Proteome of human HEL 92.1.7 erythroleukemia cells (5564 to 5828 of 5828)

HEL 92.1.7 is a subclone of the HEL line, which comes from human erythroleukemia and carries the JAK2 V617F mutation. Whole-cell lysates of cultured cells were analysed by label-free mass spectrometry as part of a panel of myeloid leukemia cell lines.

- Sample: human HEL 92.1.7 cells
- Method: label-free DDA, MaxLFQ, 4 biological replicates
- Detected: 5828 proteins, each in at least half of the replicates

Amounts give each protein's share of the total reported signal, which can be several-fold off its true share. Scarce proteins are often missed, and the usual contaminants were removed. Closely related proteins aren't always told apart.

{"gene name": "LPCAT4", "protein name": "Lysophospholipid acyltransferase LPCAT4", "amount (ppm)": 2.9}
{"gene name": "SNRNP27", "protein name": "U4/U6.U5 small nuclear ribonucleoprotein 27 kDa protein", "amount (ppm)": 2.9}
{"gene name": "MITF", "protein name": "Microphthalmia-associated transcription factor", "amount (ppm)": 2.9}
{"gene name": "DHRS13", "protein name": "Dehydrogenase/reductase SDR family member 13", "amount (ppm)": 2.9}
{"gene name": "BRF1", "protein name": "Transcription factor IIIB 90 kDa subunit", "amount (ppm)": 2.9}
{"gene name": "CEP97", "protein name": "Centrosomal protein of 97 kDa", "amount (ppm)": 2.8}
{"gene name": "RGS19", "protein name": "Regulator of G-protein signaling 19", "amount (ppm)": 2.8}
{"gene name": "AVEN", "protein name": "Cell death regulator Aven", "amount (ppm)": 2.8}
{"gene name": "SLC25A21", "protein name": "Mitochondrial 2-oxodicarboxylate carrier", "amount (ppm)": 2.8}
{"gene name": "LY75", "protein name": "Lymphocyte antigen 75", "amount (ppm)": 2.8}
{"gene name": "TENT2", "protein name": "Poly(A) RNA polymerase GLD2", "amount (ppm)": 2.8}
{"gene name": "KDELR2", "protein name": "ER lumen protein-retaining receptor 2", "amount (ppm)": 2.8}
{"gene name": "SLC30A7", "protein name": "Zinc transporter 7", "amount (ppm)": 2.8}
{"gene name": "THEMIS2", "protein name": "Protein THEMIS2", "amount (ppm)": 2.8}
{"gene name": "ZFTRAF1", "protein name": "Zinc finger TRAF-type-containing protein 1", "amount (ppm)": 2.8}
{"gene name": "ARHGEF10", "protein name": "Rho guanine nucleotide exchange factor 10", "amount (ppm)": 2.8}
{"gene name": "FOXP4", "protein name": "Forkhead box protein P4", "amount (ppm)": 2.8}
{"gene name": "TCIRG1", "protein name": "V-type proton ATPase 116 kDa subunit a 3", "amount (ppm)": 2.8}
{"gene name": "NR2C2", "protein name": "Nuclear receptor subfamily 2 group C member 2", "amount (ppm)": 2.7}
{"gene name": "SLC25A33", "protein name": "Solute carrier family 25 member 33", "amount (ppm)": 2.7}
{"gene name": "AIG1", "protein name": "Androgen-induced gene 1 protein", "amount (ppm)": 2.7}
{"gene name": "SH3KBP1", "protein name": "SH3 domain-containing kinase-binding protein 1", "amount (ppm)": 2.7}
{"gene name": "METTL26", "protein name": "Methyltransferase-like 26", "amount (ppm)": 2.7}
{"gene name": "NDOR1", "protein name": "NADPH-dependent diflavin oxidoreductase 1", "amount (ppm)": 2.7}
{"gene name": "LIN54", "protein name": "Protein lin-54 homolog", "amount (ppm)": 2.7}
{"gene name": "BIN1", "protein name": "Myc box-dependent-interacting protein 1", "amount (ppm)": 2.7}
{"gene name": "LIN9", "protein name": "Protein lin-9 homolog", "amount (ppm)": 2.7}
{"gene name": "SLC12A2", "protein name": "Solute carrier family 12 member 2", "amount (ppm)": 2.7}
{"gene name": "AKAP11", "protein name": "A-kinase anchor protein 11", "amount (ppm)": 2.7}
{"gene name": "LRRC8A", "protein name": "Volume-regulated anion channel subunit LRRC8A", "amount (ppm)": 2.7}
{"gene name": "TRPT1", "protein name": "tRNA 2'-phosphotransferase 1", "amount (ppm)": 2.7}
{"gene name": "HEMK2", "protein name": "Methyltransferase HEMK2", "amount (ppm)": 2.7}
{"gene name": "ELAVL2/ELAVL4", "protein name": "ELAV-like protein 2", "amount (ppm)": 2.7}
{"gene name": "HSDL1", "protein name": "Inactive hydroxysteroid dehydrogenase-like protein 1", "amount (ppm)": 2.6}
{"gene name": "EXOC6B", "protein name": "Exocyst complex component 6B", "amount (ppm)": 2.6}
{"gene name": "SULT1A1/SULT1A2", "protein name": "Sulfotransferase 1A1", "amount (ppm)": 2.6}
{"gene name": "AP5B1", "protein name": "AP-5 complex subunit beta-1", "amount (ppm)": 2.6}
{"gene name": "SS18", "protein name": "Protein SSXT", "amount (ppm)": 2.6}
{"gene name": "POGK", "protein name": "Pogo transposable element with KRAB domain", "amount (ppm)": 2.6}
{"gene name": "ORMDL2", "protein name": "ORM1-like protein 2", "amount (ppm)": 2.6}
{"gene name": "UBIAD1", "protein name": "UbiA prenyltransferase domain-containing protein 1", "amount (ppm)": 2.6}
{"gene name": "UBE2J2", "protein name": "Ubiquitin-conjugating enzyme E2 J2", "amount (ppm)": 2.6}
{"gene name": "SCRN2", "protein name": "Secernin-2", "amount (ppm)": 2.5}
{"gene name": "SART3", "protein name": "", "amount (ppm)": 2.5}
{"gene name": "A6NP81", "protein name": "", "amount (ppm)": 2.5}
{"gene name": "FIRRM", "protein name": "FIGNL1-interacting regulator of recombination and mitosis", "amount (ppm)": 2.5}
{"gene name": "CLCN3", "protein name": "H(+)/Cl(-) exchange transporter 3", "amount (ppm)": 2.5}
{"gene name": "NOCT", "protein name": "Nocturnin", "amount (ppm)": 2.5}
{"gene name": "PRMT6", "protein name": "Protein arginine N-methyltransferase 6", "amount (ppm)": 2.5}
{"gene name": "PTPN9", "protein name": "Tyrosine-protein phosphatase non-receptor type 9", "amount (ppm)": 2.5}
{"gene name": "PLXND1", "protein name": "Plexin-D1", "amount (ppm)": 2.5}
{"gene name": "MED22", "protein name": "Mediator of RNA polymerase II transcription subunit 22", "amount (ppm)": 2.5}
{"gene name": "FBXW11", "protein name": "F-box/WD repeat-containing protein 11", "amount (ppm)": 2.5}
{"gene name": "WEE1", "protein name": "Wee1-like protein kinase", "amount (ppm)": 2.5}
{"gene name": "TAX1BP3", "protein name": "Tax1-binding protein 3", "amount (ppm)": 2.5}
{"gene name": "FBRSL1", "protein name": "Fibrosin-1-like protein", "amount (ppm)": 2.5}
{"gene name": "ATP13A2", "protein name": "Polyamine-transporting ATPase 13A2", "amount (ppm)": 2.4}
{"gene name": "FN3K", "protein name": "Fructosamine-3-kinase", "amount (ppm)": 2.4}
{"gene name": "ALG10/ALG10B", "protein name": "Dol-P-Glc:Glc(2)Man(9)GlcNAc(2)-PP-Dol alpha-1,2-glucosyltransferase", "amount (ppm)": 2.4}
{"gene name": "PIK3CG", "protein name": "Phosphatidylinositol 4,5-bisphosphate 3-kinase catalytic subunit gamma isoform", "amount (ppm)": 2.4}
{"gene name": "APBA2", "protein name": "Amyloid-beta A4 precursor protein-binding family A member 2", "amount (ppm)": 2.4}
{"gene name": "IGSF3", "protein name": "Immunoglobulin superfamily member 3", "amount (ppm)": 2.4}
{"gene name": "NAA30", "protein name": "N-alpha-acetyltransferase 30", "amount (ppm)": 2.4}
{"gene name": "SLC38A1", "protein name": "Sodium-coupled neutral amino acid symporter 1", "amount (ppm)": 2.4}
{"gene name": "TCAF1", "protein name": "TRPM8 channel-associated factor 1", "amount (ppm)": 2.4}
{"gene name": "POMGNT2", "protein name": "Protein O-linked-mannose beta-1,4-N-acetylglucosaminyltransferase 2", "amount (ppm)": 2.4}
{"gene name": "OSBPL3", "protein name": "Oxysterol-binding protein-related protein 3", "amount (ppm)": 2.4}
{"gene name": "TFAP4", "protein name": "Transcription factor AP-4", "amount (ppm)": 2.4}
{"gene name": "ERAP2", "protein name": "Endoplasmic reticulum aminopeptidase 2", "amount (ppm)": 2.3}
{"gene name": "TGFBR1", "protein name": "TGF-beta receptor type-1", "amount (ppm)": 2.3}
{"gene name": "C9orf40", "protein name": "Uncharacterized protein C9orf40", "amount (ppm)": 2.3}
{"gene name": "NFATC3", "protein name": "Nuclear factor of activated T-cells, cytoplasmic 3", "amount (ppm)": 2.3}
{"gene name": "BLK", "protein name": "Tyrosine-protein kinase Blk", "amount (ppm)": 2.3}
{"gene name": "CARMIL1", "protein name": "F-actin-uncapping protein LRRC16A", "amount (ppm)": 2.3}
{"gene name": "PDE4DIP", "protein name": "Myomegalin", "amount (ppm)": 2.3}
{"gene name": "RP9", "protein name": "Retinitis pigmentosa 9 protein", "amount (ppm)": 2.3}
{"gene name": "PCLAF", "protein name": "PCNA-associated factor", "amount (ppm)": 2.3}
{"gene name": "CEP41", "protein name": "Centrosomal protein of 41 kDa", "amount (ppm)": 2.3}
{"gene name": "AHCYL2", "protein name": "Adenosylhomocysteinase 3", "amount (ppm)": 2.3}
{"gene name": "DFFB", "protein name": "DNA fragmentation factor subunit beta", "amount (ppm)": 2.3}
{"gene name": "CCPG1", "protein name": "Cell cycle progression protein 1", "amount (ppm)": 2.3}
{"gene name": "RPS6KA4", "protein name": "Ribosomal protein S6 kinase alpha-4", "amount (ppm)": 2.2}
{"gene name": "LAIR1", "protein name": "Leukocyte-associated immunoglobulin-like receptor 1", "amount (ppm)": 2.2}
{"gene name": "PEAR1", "protein name": "Platelet endothelial aggregation receptor 1", "amount (ppm)": 2.2}
{"gene name": "CTNNB1", "protein name": "Catenin beta-1", "amount (ppm)": 2.2}
{"gene name": "NABP2", "protein name": "SOSS complex subunit B1", "amount (ppm)": 2.2}
{"gene name": "MAP4K1", "protein name": "Mitogen-activated protein kinase kinase kinase kinase 1", "amount (ppm)": 2.2}
{"gene name": "TAF7", "protein name": "Transcription initiation factor TFIID subunit 7", "amount (ppm)": 2.2}
{"gene name": "MFN1", "protein name": "Mitofusin-1", "amount (ppm)": 2.2}
{"gene name": "TGIF2/TGIF1", "protein name": "Homeobox protein TGIF2", "amount (ppm)": 2.2}
{"gene name": "E2F6", "protein name": "Transcription factor E2F6", "amount (ppm)": 2.2}
{"gene name": "MNT", "protein name": "Max-binding protein MNT", "amount (ppm)": 2.2}
{"gene name": "HPSE", "protein name": "Heparanase", "amount (ppm)": 2.2}
{"gene name": "ATG13", "protein name": "Autophagy-related protein 13", "amount (ppm)": 2.2}
{"gene name": "MPC1", "protein name": "Mitochondrial pyruvate carrier 1", "amount (ppm)": 2.2}
{"gene name": "GTPBP6", "protein name": "Putative GTP-binding protein 6", "amount (ppm)": 2.2}
{"gene name": "SLC9A6", "protein name": "Sodium/hydrogen exchanger 6", "amount (ppm)": 2.2}
{"gene name": "MAD2L2", "protein name": "Mitotic spindle assembly checkpoint protein MAD2B", "amount (ppm)": 2.2}
{"gene name": "YIF1B", "protein name": "Protein YIF1B", "amount (ppm)": 2.1}
{"gene name": "SMG5", "protein name": "Nonsense-mediated mRNA decay factor SMG5", "amount (ppm)": 2.1}
{"gene name": "BICD1", "protein name": "Protein bicaudal D homolog 1", "amount (ppm)": 2.1}
{"gene name": "TPBG", "protein name": "Trophoblast glycoprotein", "amount (ppm)": 2.1}
{"gene name": "RETREG3", "protein name": "Reticulophagy regulator 3", "amount (ppm)": 2.1}
{"gene name": "COA1", "protein name": "Cytochrome c oxidase assembly factor 1 homolog", "amount (ppm)": 2.1}
{"gene name": "CEP152", "protein name": "Centrosomal protein of 152 kDa", "amount (ppm)": 2.1}
{"gene name": "SLC29A2", "protein name": "Equilibrative nucleoside transporter 2", "amount (ppm)": 2.1}
{"gene name": "BCL7C", "protein name": "B-cell CLL/lymphoma 7 protein family member C", "amount (ppm)": 2.1}
{"gene name": "STEEP1", "protein name": "STING ER exit protein", "amount (ppm)": 2.1}
{"gene name": "RIC1", "protein name": "Guanine nucleotide exchange factor subunit RIC1", "amount (ppm)": 2.1}
{"gene name": "EOGT", "protein name": "EGF domain-specific O-linked N-acetylglucosamine transferase", "amount (ppm)": 2.1}
{"gene name": "RBIS", "protein name": "Ribosomal biogenesis factor", "amount (ppm)": 2.1}
{"gene name": "KDM8", "protein name": "Bifunctional peptidase and arginyl-hydroxylase JMJD5", "amount (ppm)": 2.1}
{"gene name": "CDT1", "protein name": "DNA replication factor Cdt1", "amount (ppm)": 2.1}
{"gene name": "TOMM6", "protein name": "Mitochondrial import receptor subunit TOM6 homolog", "amount (ppm)": 2.1}
{"gene name": "LONP2", "protein name": "Lon protease homolog 2, peroxisomal", "amount (ppm)": 2.1}
{"gene name": "LYST", "protein name": "Lysosomal-trafficking regulator", "amount (ppm)": 2.1}
{"gene name": "SKA2", "protein name": "Spindle and kinetochore-associated protein 2", "amount (ppm)": 2.1}
{"gene name": "SMG6", "protein name": "Telomerase-binding protein EST1A", "amount (ppm)": 2.1}
{"gene name": "ZFX/ZFY", "protein name": "Zinc finger X-chromosomal protein", "amount (ppm)": 2.1}
{"gene name": "NKAPD1", "protein name": "Uncharacterized protein NKAPD1", "amount (ppm)": 2}
{"gene name": "MB21D2", "protein name": "Nucleotidyltransferase MB21D2", "amount (ppm)": 2}
{"gene name": "KIAA0319L", "protein name": "Dyslexia-associated protein KIAA0319-like protein", "amount (ppm)": 2}
{"gene name": "BAIAP2", "protein name": "BAR/IMD domain-containing adapter protein 2", "amount (ppm)": 2}
{"gene name": "TEAD4", "protein name": "Transcriptional enhancer factor TEF-3", "amount (ppm)": 2}
{"gene name": "HCK", "protein name": "Tyrosine-protein kinase HCK", "amount (ppm)": 2}
{"gene name": "NT5C3B", "protein name": "7-methylguanosine phosphate-specific 5'-nucleotidase", "amount (ppm)": 2}
{"gene name": "HYCC1", "protein name": "Hyccin", "amount (ppm)": 1.9}
{"gene name": "C5orf24", "protein name": "UPF0461 protein C5orf24", "amount (ppm)": 1.9}
{"gene name": "ARL5B", "protein name": "ADP-ribosylation factor-like protein 5B", "amount (ppm)": 1.9}
{"gene name": "TMEM222", "protein name": "Transmembrane protein 222", "amount (ppm)": 1.9}
{"gene name": "AMPD3", "protein name": "AMP deaminase 3", "amount (ppm)": 1.9}
{"gene name": "MMAA", "protein name": "Methylmalonic aciduria type A protein, mitochondrial", "amount (ppm)": 1.9}
{"gene name": "DNAJB2", "protein name": "DnaJ homolog subfamily B member 2", "amount (ppm)": 1.9}
{"gene name": "WDR91", "protein name": "WD repeat-containing protein 91", "amount (ppm)": 1.9}
{"gene name": "GNPDA2", "protein name": "Glucosamine-6-phosphate deaminase 2", "amount (ppm)": 1.9}
{"gene name": "RC3H1", "protein name": "Roquin-1", "amount (ppm)": 1.9}
{"gene name": "USP33", "protein name": "Ubiquitin carboxyl-terminal hydrolase 33", "amount (ppm)": 1.9}
{"gene name": "XYLB", "protein name": "Xylulose kinase", "amount (ppm)": 1.8}
{"gene name": "SFT2D3", "protein name": "Vesicle transport protein SFT2C", "amount (ppm)": 1.8}
{"gene name": "TADA1", "protein name": "Transcriptional adapter 1", "amount (ppm)": 1.8}
{"gene name": "TCEANC2", "protein name": "Transcription elongation factor A N-terminal and central domain-containing protein 2", "amount (ppm)": 1.8}
{"gene name": "TAF5L", "protein name": "TAF5-like RNA polymerase II p300/CBP-associated factor-associated factor 65 kDa subunit 5L", "amount (ppm)": 1.8}
{"gene name": "ZBTB9", "protein name": "Zinc finger and BTB domain-containing protein 9", "amount (ppm)": 1.8}
{"gene name": "MED21", "protein name": "Mediator of RNA polymerase II transcription subunit 21", "amount (ppm)": 1.8}
{"gene name": "NFAT5", "protein name": "Nuclear factor of activated T-cells 5", "amount (ppm)": 1.8}
{"gene name": "AKAP13", "protein name": "A-kinase anchor protein 13", "amount (ppm)": 1.8}
{"gene name": "AP4B1", "protein name": "AP-4 complex subunit beta-1", "amount (ppm)": 1.8}
{"gene name": "NOMO1", "protein name": "BOS complex subunit NOMO1", "amount (ppm)": 1.8}
{"gene name": "TRIP6", "protein name": "Thyroid receptor-interacting protein 6", "amount (ppm)": 1.8}
{"gene name": "CTTN", "protein name": "Src substrate cortactin", "amount (ppm)": 1.8}
{"gene name": "SLC6A9", "protein name": "Sodium- and chloride-dependent glycine transporter 1", "amount (ppm)": 1.8}
{"gene name": "DAGLB", "protein name": "Diacylglycerol lipase-beta", "amount (ppm)": 1.8}
{"gene name": "DPYD", "protein name": "Dihydropyrimidine dehydrogenase [NADP(+)]", "amount (ppm)": 1.7}
{"gene name": "TP53I3", "protein name": "Quinone oxidoreductase PIG3", "amount (ppm)": 1.7}
{"gene name": "ALG2", "protein name": "Alpha-1,3/1,6-mannosyltransferase ALG2", "amount (ppm)": 1.7}
{"gene name": "CTDSP1", "protein name": "Carboxy-terminal domain RNA polymerase II polypeptide A small phosphatase 1", "amount (ppm)": 1.7}
{"gene name": "HSCB", "protein name": "Iron-sulfur cluster co-chaperone protein HscB", "amount (ppm)": 1.7}
{"gene name": "ATG101", "protein name": "Autophagy-related protein 101", "amount (ppm)": 1.7}
{"gene name": "ADA2", "protein name": "Adenosine deaminase 2", "amount (ppm)": 1.7}
{"gene name": "PYROXD1", "protein name": "Pyridine nucleotide-disulfide oxidoreductase domain-containing protein 1", "amount (ppm)": 1.7}
{"gene name": "LRRC42", "protein name": "Leucine-rich repeat-containing protein 42", "amount (ppm)": 1.7}
{"gene name": "ARL14EP", "protein name": "ARL14 effector protein", "amount (ppm)": 1.7}
{"gene name": "FIZ1", "protein name": "Flt3-interacting zinc finger protein 1", "amount (ppm)": 1.7}
{"gene name": "ALDH1L2", "protein name": "Mitochondrial 10-formyltetrahydrofolate dehydrogenase", "amount (ppm)": 1.6}
{"gene name": "VGLL4", "protein name": "Transcription cofactor vestigial-like protein 4", "amount (ppm)": 1.6}
{"gene name": "PLEKHF1", "protein name": "Pleckstrin homology domain-containing family F member 1", "amount (ppm)": 1.6}
{"gene name": "IFNGR1", "protein name": "Interferon gamma receptor 1", "amount (ppm)": 1.6}
{"gene name": "SUOX", "protein name": "Sulfite oxidase, mitochondrial", "amount (ppm)": 1.6}
{"gene name": "HMBOX1", "protein name": "Homeobox-containing protein 1", "amount (ppm)": 1.6}
{"gene name": "CRAT", "protein name": "Carnitine O-acetyltransferase", "amount (ppm)": 1.6}
{"gene name": "SLC25A29", "protein name": "Mitochondrial basic amino acids transporter", "amount (ppm)": 1.6}
{"gene name": "LIAT1", "protein name": "Protein LIAT1", "amount (ppm)": 1.6}
{"gene name": "D2HGDH", "protein name": "D-2-hydroxyglutarate dehydrogenase, mitochondrial", "amount (ppm)": 1.6}
{"gene name": "SERPING1", "protein name": "Plasma protease C1 inhibitor", "amount (ppm)": 1.6}
{"gene name": "GLIPR2", "protein name": "Golgi-associated plant pathogenesis-related protein 1", "amount (ppm)": 1.6}
{"gene name": "SLC39A6", "protein name": "Zinc transporter ZIP6", "amount (ppm)": 1.6}
{"gene name": "DMAC2L", "protein name": "ATP synthase subunit s, mitochondrial", "amount (ppm)": 1.6}
{"gene name": "SLC25A46", "protein name": "Mitochondrial outer membrane protein SLC25A46", "amount (ppm)": 1.6}
{"gene name": "HPS3", "protein name": "BLOC-2 complex member HPS3", "amount (ppm)": 1.6}
{"gene name": "PTPMT1", "protein name": "Phosphatidylglycerophosphatase and protein-tyrosine phosphatase 1", "amount (ppm)": 1.5}
{"gene name": "DGKH", "protein name": "Diacylglycerol kinase eta", "amount (ppm)": 1.5}
{"gene name": "PIP4P2", "protein name": "Type 2 phosphatidylinositol 4,5-bisphosphate 4-phosphatase", "amount (ppm)": 1.5}
{"gene name": "PRRC2B", "protein name": "Protein PRRC2B", "amount (ppm)": 1.5}
{"gene name": "FAM193A", "protein name": "Protein FAM193A", "amount (ppm)": 1.5}
{"gene name": "MIEF1", "protein name": "Mitochondrial dynamics protein MIEF1", "amount (ppm)": 1.5}
{"gene name": "TAOK2", "protein name": "Serine/threonine-protein kinase TAO2", "amount (ppm)": 1.5}
{"gene name": "USF2", "protein name": "Upstream stimulatory factor 2", "amount (ppm)": 1.5}
{"gene name": "CENPK", "protein name": "Centromere protein K", "amount (ppm)": 1.5}
{"gene name": "MED31", "protein name": "Mediator of RNA polymerase II transcription subunit 31", "amount (ppm)": 1.5}
{"gene name": "ZNF672", "protein name": "Zinc finger protein 672", "amount (ppm)": 1.5}
{"gene name": "YIPF3", "protein name": "Protein YIPF3", "amount (ppm)": 1.4}
{"gene name": "MRPS21", "protein name": "Small ribosomal subunit protein bS21m", "amount (ppm)": 1.4}
{"gene name": "MT-ND1", "protein name": "NADH-ubiquinone oxidoreductase chain 1", "amount (ppm)": 1.4}
{"gene name": "PHF21A", "protein name": "PHD finger protein 21A", "amount (ppm)": 1.4}
{"gene name": "MAPKAP1", "protein name": "Target of rapamycin complex 2 subunit MAPKAP1", "amount (ppm)": 1.4}
{"gene name": "TRPV2", "protein name": "Transient receptor potential cation channel subfamily V member 2", "amount (ppm)": 1.4}
{"gene name": "BACH1", "protein name": "Transcription regulator protein BACH1", "amount (ppm)": 1.4}
{"gene name": "WWOX", "protein name": "WW domain-containing oxidoreductase", "amount (ppm)": 1.4}
{"gene name": "LXN", "protein name": "Latexin", "amount (ppm)": 1.4}
{"gene name": "UPF3A", "protein name": "Regulator of nonsense transcripts 3A", "amount (ppm)": 1.4}
{"gene name": "SNTB2", "protein name": "Beta-2-syntrophin", "amount (ppm)": 1.4}
{"gene name": "CARMIL2", "protein name": "Capping protein, Arp2/3 and myosin-I linker protein 2", "amount (ppm)": 1.4}
{"gene name": "CACUL1", "protein name": "CDK2-associated and cullin domain-containing protein 1", "amount (ppm)": 1.4}
{"gene name": "CCDC61", "protein name": "Centrosomal protein CCDC61", "amount (ppm)": 1.4}
{"gene name": "FAM118A", "protein name": "Protein FAM118A", "amount (ppm)": 1.4}
{"gene name": "RABAC1", "protein name": "Prenylated Rab acceptor protein 1", "amount (ppm)": 1.4}
{"gene name": "ERG28", "protein name": "Ergosterol biosynthetic protein 28 homolog", "amount (ppm)": 1.4}
{"gene name": "AP4M1", "protein name": "AP-4 complex subunit mu-1", "amount (ppm)": 1.4}
{"gene name": "SH3GL3", "protein name": "Endophilin-A3", "amount (ppm)": 1.4}
{"gene name": "AFMID", "protein name": "Kynurenine formamidase", "amount (ppm)": 1.4}
{"gene name": "PHC3", "protein name": "Polyhomeotic-like protein 3", "amount (ppm)": 1.3}
{"gene name": "MGAT4B", "protein name": "Alpha-1,3-mannosyl-glycoprotein 4-beta-N-acetylglucosaminyltransferase B", "amount (ppm)": 1.3}
{"gene name": "ZNRF2", "protein name": "E3 ubiquitin-protein ligase ZNRF2", "amount (ppm)": 1.3}
{"gene name": "MDM1", "protein name": "Nuclear protein MDM1", "amount (ppm)": 1.3}
{"gene name": "PGS1", "protein name": "CDP-diacylglycerol--glycerol-3-phosphate 3-phosphatidyltransferase, mitochondrial", "amount (ppm)": 1.2}
{"gene name": "MRFAP1", "protein name": "MORF4 family-associated protein 1", "amount (ppm)": 1.2}
{"gene name": "MANBA", "protein name": "Beta-mannosidase", "amount (ppm)": 1.2}
{"gene name": "ADGRE2", "protein name": "Adhesion G protein-coupled receptor E2", "amount (ppm)": 1.2}
{"gene name": "PROCR", "protein name": "Endothelial protein C receptor", "amount (ppm)": 1.2}
{"gene name": "CYLD", "protein name": "Ubiquitin carboxyl-terminal hydrolase CYLD", "amount (ppm)": 1.2}
{"gene name": "NFIX", "protein name": "Nuclear factor 1 X-type", "amount (ppm)": 1.2}
{"gene name": "EAF1", "protein name": "ELL-associated factor 1", "amount (ppm)": 1.2}
{"gene name": "SLC11A2", "protein name": "Natural resistance-associated macrophage protein 2", "amount (ppm)": 1.2}
{"gene name": "SPAG1", "protein name": "Sperm-associated antigen 1", "amount (ppm)": 1.2}
{"gene name": "TLCD1", "protein name": "TLC domain-containing protein 1", "amount (ppm)": 1.2}
{"gene name": "RETREG2", "protein name": "Reticulophagy regulator 2", "amount (ppm)": 1.2}
{"gene name": "POLR1H", "protein name": "DNA-directed RNA polymerase I subunit RPA12", "amount (ppm)": 1.2}
{"gene name": "SLC16A10", "protein name": "Monocarboxylate transporter 10", "amount (ppm)": 1.2}
{"gene name": "RFXANK", "protein name": "DNA-binding protein RFXANK", "amount (ppm)": 1.2}
{"gene name": "TBC1D10C", "protein name": "Carabin", "amount (ppm)": 1.2}
{"gene name": "HIF1AN", "protein name": "Hypoxia-inducible factor 1-alpha inhibitor", "amount (ppm)": 1.2}
{"gene name": "RAB12", "protein name": "Ras-related protein Rab-12", "amount (ppm)": 1.1}
{"gene name": "LST1", "protein name": "Leukocyte-specific transcript 1 protein", "amount (ppm)": 1.1}
{"gene name": "LIMK1", "protein name": "LIM domain kinase 1", "amount (ppm)": 1.1}
{"gene name": "KIF18B", "protein name": "Kinesin-like protein KIF18B", "amount (ppm)": 1.1}
{"gene name": "UBAP1", "protein name": "Ubiquitin-associated protein 1", "amount (ppm)": 1.1}
{"gene name": "DENND1C", "protein name": "DENN domain-containing protein 1C", "amount (ppm)": 1.1}
{"gene name": "GATAD1", "protein name": "GATA zinc finger domain-containing protein 1", "amount (ppm)": 1.1}
{"gene name": "JUP", "protein name": "Junction plakoglobin", "amount (ppm)": 1.1}
{"gene name": "NADK", "protein name": "NAD kinase", "amount (ppm)": 1.1}
{"gene name": "CHTF8", "protein name": "Chromosome transmission fidelity protein 8 homolog", "amount (ppm)": 1}
{"gene name": "ME1", "protein name": "NADP-dependent malic enzyme", "amount (ppm)": 1}
{"gene name": "KANSL2", "protein name": "KAT8 regulatory NSL complex subunit 2", "amount (ppm)": 1}
{"gene name": "ASB6", "protein name": "Ankyrin repeat and SOCS box protein 6", "amount (ppm)": 1}
{"gene name": "H7C0C1", "protein name": "ATP synthase peripheral stalk subunit OSCP, mitochondrial", "amount (ppm)": 1}
{"gene name": "SELENON", "protein name": "Selenoprotein N", "amount (ppm)": 0.99}
{"gene name": "ABHD5", "protein name": "1-acylglycerol-3-phosphate O-acyltransferase ABHD5", "amount (ppm)": 0.99}
{"gene name": "TRAPPC2/TRAPPC2B", "protein name": "Trafficking protein particle complex subunit 2", "amount (ppm)": 0.98}
{"gene name": "POT1", "protein name": "Protection of telomeres protein 1", "amount (ppm)": 0.97}
{"gene name": "CPNE8", "protein name": "Copine-8", "amount (ppm)": 0.96}
{"gene name": "STK25", "protein name": "Serine/threonine-protein kinase 25", "amount (ppm)": 0.89}
{"gene name": "CLDND1", "protein name": "Claudin domain-containing protein 1", "amount (ppm)": 0.87}
{"gene name": "B4GALT3", "protein name": "Beta-1,4-galactosyltransferase 3", "amount (ppm)": 0.85}
{"gene name": "CNOT6", "protein name": "CCR4-NOT transcription complex subunit 6", "amount (ppm)": 0.84}
{"gene name": "ARHGAP30", "protein name": "Rho GTPase-activating protein 30", "amount (ppm)": 0.78}
{"gene name": "ICAM4", "protein name": "Intercellular adhesion molecule 4", "amount (ppm)": 0.76}
{"gene name": "YIPF6", "protein name": "Protein YIPF6", "amount (ppm)": 0.76}
{"gene name": "CD70", "protein name": "CD70 antigen", "amount (ppm)": 0.7}
{"gene name": "KPTN", "protein name": "KICSTOR complex protein kaptin", "amount (ppm)": 0.68}
{"gene name": "TMEM50A", "protein name": "Transmembrane protein 50A", "amount (ppm)": 0.63}
{"gene name": "ALKBH8", "protein name": "tRNA (carboxymethyluridine(34)-5-O)-methyltransferase ALKBH8", "amount (ppm)": 0.54}
{"gene name": "NFXL1", "protein name": "NF-X1-type zinc finger protein NFXL1", "amount (ppm)": 0.54}
{"gene name": "PGM2L1", "protein name": "Glucose 1,6-bisphosphate synthase", "amount (ppm)": 0.48}
{"gene name": "EXOG", "protein name": "Nuclease EXOG, mitochondrial", "amount (ppm)": 0.44}
{"gene name": "SDHAF2", "protein name": "Succinate dehydrogenase assembly factor 2, mitochondrial", "amount (ppm)": 0.32}